**Heat shock protein 90-3 (HSP90-3), Arabidopsis thaliana**

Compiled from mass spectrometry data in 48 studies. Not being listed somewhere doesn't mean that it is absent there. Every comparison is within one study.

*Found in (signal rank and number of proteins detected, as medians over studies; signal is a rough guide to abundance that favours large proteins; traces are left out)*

• mature pollen — #6 of 3700 (1 study)
• dry seed — #67 of 2800 (1 study)
• seed — #160 of 7800 (1 study)
• seedling (Arabidopsis thaliana with Actinacidiphila bryophytorum) — #90 of 2400 (1 study)
• seedling (Arabidopsis thaliana with Actinacidiphila cocklensis) — #97 of 2400 (1 study)
• root — #200 of 4800 (5 studies, 29 to 2700)
• rosette — #250 of 3100 (4 studies, 48 to 470)
• seedling — #310 of 4000 (11 studies, middle half 62 to 880)
• leaf — #270 of 2900 (6 studies, 74 to 1800)
• cultured cells — #650 of 5100 (2 studies, 140 to 1200)
• shoot — #620 of 4100 (4 studies, 52 to 1600)
• whole plant — #770 of 4600 (5 studies, 16 to 7000)
• cell suspension culture — #930 of 4800 (1 study)
• embryo — #1100 of 1900 (1 study)

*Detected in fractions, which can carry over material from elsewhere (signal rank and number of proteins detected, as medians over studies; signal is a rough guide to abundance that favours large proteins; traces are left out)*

• cotyledon, soluble fraction — #7 of 1800 (1 study)
• leaf, Golgi apparatus — #32 of 730 (1 study)
• leaf, apoplastic fluid — #140 of 1300 (1 study)
• leaf, cell wall — #200 of 2300 (1 study)
• hypocotyl, cytosol — #280 of 2900 (1 study)
• shoot, thylakoids — #500 of 2600 (1 study)
• chloroplasts — #710 of 3700 (1 study)

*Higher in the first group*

• combined high light and chilling stress (72 h) vs control conditions, in Col-0 — rosette leaves of Arabidopsis thaliana Col-0 plants — 2-fold (n=3)
• high light plus heat vs normal conditions, both sampled at 18:00 — rosette leaves of Arabidopsis thaliana accession Landsberg erecta plants grown under long days, non-aqueous fractionation gradients summed — 21-fold (n=3)
• rof1 rof2 double mutant vs wild type, both after heat acclimation at 37 °C — rof1 rof2 double mutant Arabidopsis thaliana seedlings vs wild-type Arabidopsis thaliana seedlings — 1.6-fold (n=3)
• nitrogen starvation vs control with nitrogen, in atg5 knockout — Arabidopsis thaliana plants — 1.7-fold (n=4)

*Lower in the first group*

• light-grown vs dark-grown — Arabidopsis thaliana cell suspension cultures — 2.8-fold (n=4)

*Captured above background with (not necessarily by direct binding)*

• 3HA-FBW2 pull-down vs Col-0 control — anti-HA immunoprecipitates from Arabidopsis thaliana seedlings — 21-fold (n=4)
• 3HA-FBW2 pull-down in ago1-27 mutant vs Col-0 control — anti-HA immunoprecipitates from Arabidopsis thaliana seedlings — 20-fold (n=4)